**Os01g0663400 – Os01g0663400 protein, Oryza sativa**

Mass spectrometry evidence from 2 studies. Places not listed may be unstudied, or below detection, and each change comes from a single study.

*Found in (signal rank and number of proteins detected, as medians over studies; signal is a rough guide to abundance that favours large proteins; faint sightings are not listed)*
  seed [rank 150 of 6000 (1 study)]

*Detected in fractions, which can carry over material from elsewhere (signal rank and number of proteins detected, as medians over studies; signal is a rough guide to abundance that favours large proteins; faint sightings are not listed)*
  mature grain, starch granules [rank 65 of 1200 (1 study)]

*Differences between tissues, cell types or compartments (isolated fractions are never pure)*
  Oryza sativa; seed vs leaf: 130× higher (n=3)